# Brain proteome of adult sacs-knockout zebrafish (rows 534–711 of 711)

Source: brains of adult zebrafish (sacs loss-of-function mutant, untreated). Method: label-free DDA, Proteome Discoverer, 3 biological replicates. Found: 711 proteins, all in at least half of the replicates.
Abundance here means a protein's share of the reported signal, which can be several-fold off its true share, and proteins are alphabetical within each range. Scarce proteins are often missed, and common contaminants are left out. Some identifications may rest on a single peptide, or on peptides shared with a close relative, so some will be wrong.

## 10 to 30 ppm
symbol,protein
abcb7,"Iron-sulfur clusters transporter ABCB7, mitochondrial"
abhd12,Lysophosphatidylserine lipase ABHD12
abracl,Costars family protein ABRACL
ago3,Protein argonaute-3
akr1a1b,Aldo-keto reductase family 1 member A1-B
anks1b,Ankyrin repeat and sterile alpha motif domain-containing protein 1B
arl2bp,ADP-ribosylation factor-like protein 2-binding protein
asphd2,Aspartate beta-hydroxylase domain-containing protein 2
Bag6,Large proline-rich protein BAG6
borcs5,BLOC-1-related complex subunit 5
bud31,Protein BUD31 homolog
chmp1b,Charged multivesicular body protein 1b
chmp2a,Charged multivesicular body protein 2a
chmp2b,Charged multivesicular body protein 2b
clptm1,Putative lipid scramblase CLPTM1
cnpy1,Protein canopy-1
cnpy3,Protein canopy homolog 3
coa7,Cytochrome c oxidase assembly factor 7
comta,Catechol O-methyltransferase A
copb1,Coatomer subunit beta
cops3,COP9 signalosome complex subunit 3
cops9,COP9 signalosome complex subunit 9
coq5,"2-methoxy-6-polyprenyl-1,4-benzoquinol methylase, mitochondrial"
dlgap1,Disks large-associated protein 1
efnb2a,Ephrin-B2a
eif3k,Eukaryotic translation initiation factor 3 subunit K
emc2,ER membrane protein complex subunit 2
enoph1,Enolase-phosphatase E1
epg5,Ectopic P granules protein 5 homolog
ephb3,Ephrin type-B receptor 3
erlin1,Erlin-1
faah2a,Fatty-acid amide hydrolase 2-A
Fam174b,Membrane protein FAM174B
fam32al,Protein FAM32A-like
fam50a,Protein FAM50A
fdx2,"Ferredoxin-2, mitochondrial"
fgfr1op2,FGFR1 oncogene partner 2 homolog
fsd1,Fibronectin type III and SPRY domain-containing protein 1
gamt,Guanidinoacetate N-methyltransferase
get1,Guided entry of tail-anchored proteins factor 1
gskip,GSK3-beta interaction protein
hdgfl2,Hepatoma-derived growth factor-related protein 2
hyi,Putative hydroxypyruvate isomerase
il1rapl1a,Interleukin-1 receptor accessory protein-like 1-A
ilvbl,2-hydroxyacyl-CoA lyase 2
inip,SOSS complex subunit C
inpp5f,Phosphatidylinositide phosphatase SAC2
itpa,Inosine triphosphate pyrophosphatase
kcmf1,E3 ubiquitin-protein ligase KCMF1
lancl1,Glutathione S-transferase LANCL1
leo1,RNA polymerase-associated protein LEO1
lhfpl2a,LHFPL tetraspan subfamily member 2a protein
lrrc40,Leucine-rich repeat-containing protein 40
Maco1a,Macoilin-1
map2k6,Dual specificity mitogen-activated protein kinase kinase 6
meaf6,Chromatin modification-related protein MEAF6
mecr,"Enoyl-[acyl-carrier-protein] reductase, mitochondrial"
med21,Mediator of RNA polymerase II transcription subunit 21
micu1,"Calcium uptake protein 1, mitochondrial"
mlec,Malectin
mrps15,Small ribosomal subunit protein uS15m
mt-nd3,NADH-ubiquinone oxidoreductase chain 3
mynn,Myoneurin
mzt1,Mitotic-spindle organizing protein 1
mzt2,Mitotic-spindle organizing protein 2
nae1,NEDD8-activating enzyme E1 regulatory subunit
naxd,ATP-dependent (S)-NAD(P)H-hydrate dehydratase
nrxn3b,Neurexin-3b
paf1,RNA polymerase II-associated factor 1 homolog
pafah1b1a,Lissencephaly-1 homolog A
pdcd10a,Programmed cell death protein 10-A
ppp2r2d,Serine/threonine-protein phosphatase 2A 55 kDa regulatory subunit B delta isoform
psmd11b,26S proteasome non-ATPase regulatory subunit 11B
Q0P3X7,Synaptic plasticity regulator PANTS
qkia,Protein quaking-A
ric8a,Chaperone Ric-8A
ruvbl1,RuvB-like 1
sae1,SUMO-activating enzyme subunit 1
sarm1,NAD(+) hydrolase SARM1
scrn3,Secernin-3
sec61al1,Protein transport protein Sec61 subunit alpha-like 1
selenow,Selenoprotein W
sephs3,"Selenide, water dikinase 3"
sept8a,Septin-8-A
sirt2,NAD-dependent protein deacetylase sirtuin-2
slc16a2,Monocarboxylate transporter 8
slc25a46,Mitochondrial outer membrane protein SLC25A46
slc7a14a,Probable cationic amino acid transporter
smg6,Telomerase-binding protein EST1A
stx18,Syntaxin-18
supt6h,Transcription elongation factor SPT6
syf2,Pre-mRNA-splicing factor syf2
tada3,Transcriptional adapter 3
tcta,T-cell leukemia translocation-altered gene protein homolog
tmem11,"Transmembrane protein 11, mitochondrial"
tmem160,Transmembrane protein 160
tpmt,Probable thiopurine S-methyltransferase
trip12,E3 ubiquitin-protein ligase TRIP12
urad,2-oxo-4-hydroxy-4-carboxy-5-ureidoimidazoline decarboxylase
zc3h18,Zinc finger CCCH domain-containing protein 18
zfr,Zinc finger RNA-binding protein
zgc:66101,Serine/threonine-protein kinase SIK3 homolog
zgc:85789,Ester hydrolase C11orf54 homolog
znf687b,Zinc finger protein 687b

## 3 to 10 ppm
gene name,protein name
abhd14a,Protein ABHD14A
abtb3b,Ankyrin repeat- and BTB/POZ domain-containing protein 3-B
apmap,Adipocyte plasma membrane-associated protein
aup1,Lipid droplet-regulating VLDL assembly factor AUP1
bpnt2,Inositol monophosphatase 3
celf1,CUGBP Elav-like family member 1
clptm1l,Lipid scramblase CLPTM1L
cnmd,Leukocyte cell-derived chemotaxin 1
cntn5,Contactin-5
comtb,Catechol O-methyltransferase B
cse1l,Exportin-2
cwc27,Spliceosome-associated protein CWC27 homolog
dnal1,Dynein axonemal light chain 1
emc6,ER membrane protein complex subunit 6
emc7,Endoplasmic reticulum membrane protein complex subunit 7
erlin2,Erlin-2
fgf1,Putative fibroblast growth factor 1
glod5,Glyoxalase domain-containing protein 5
hddc3,"Guanosine-3',5'-bis(diphosphate) 3'-pyrophosphohydrolase MESH1"
hdhd2,Haloacid dehalogenase-like hydrolase domain-containing protein 2
hsdl1,Inactive hydroxysteroid dehydrogenase-like protein 1
hycc1,Hyccin
lamtor3,Ragulator complex protein LAMTOR3
ldhd,"Probable D-lactate dehydrogenase, mitochondrial"
leg1a,Protein leg1a
lgalsl,Galectin-related protein
lingo1b,Leucine-rich repeat and immunoglobulin-like domain-containing nogo receptor-interacting protein 1-B
lrrc59,Leucine-rich repeat-containing protein 59
med10,Mediator of RNA polymerase II transcription subunit 10
med4,Mediator of RNA polymerase II transcription subunit 4
mettl26,Methyltransferase-like 26
ncln,BOS complex subunit ncln
optn,Optineurin
patl1,Protein PAT1 homolog 1
pi4k2a,Phosphatidylinositol 4-kinase type 2-alpha
ppm1h,Protein phosphatase 1H
prxl2b,Prostamide/prostaglandin F synthase
ptdss1,Phosphatidylserine synthase 1
pter,N-acetyltaurine hydrolase
ranbp9,Ran-binding protein 9
rilpl2,RILP-like protein 2
rnasekb,Ribonuclease kappa-B
rnf141,RING finger protein 141
rpe65b,All-trans-retinyl ester 13-cis isomerohydrolase
s100z,Protein S100-Z
scoca,Short coiled-coil protein A
sec23a,Protein transport protein Sec23A
smad2,Mothers against decapentaplegic homolog 2
smap,Small acidic protein
sprn,Shadow of prion protein
sult1st2,Cytosolic sulfotransferase 2
supt5h,Transcription elongation factor SPT5
svbp,Small vasohibin-binding protein
tenm3,Teneurin-3
terf2ip,Telomeric repeat-binding factor 2-interacting protein 1
timm10b,Mitochondrial import inner membrane translocase subunit Tim10 B
timm23,Mitochondrial import inner membrane translocase subunit Tim23
tmem106b,Transmembrane protein 106B
tmem178b,Transmembrane protein 178B
tmem201,Transmembrane protein 201
tmem223,Transmembrane protein 223
ttc36,Tetratricopeptide repeat protein 36
uba3,NEDD8-activating enzyme E1 catalytic subunit
usp46,Ubiquitin carboxyl-terminal hydrolase 46
vangl2,Vang-like protein 2
wdr26,WD repeat-containing protein 26
znf326,DBIRD complex subunit ZNF326
znf704,Zinc finger protein 704

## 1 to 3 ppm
symbol,description
cybc1,Cytochrome b-245 chaperone 1 homolog
ubap1,Ubiquitin-associated protein 1
vma22,Vacuolar ATPase assembly protein VMA22

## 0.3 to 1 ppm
gene,protein name
rnf207b,RING finger protein 207
uba2,SUMO-activating enzyme subunit 2

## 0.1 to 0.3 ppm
gene name,description
smyd2a,N-lysine methyltransferase SMYD2-A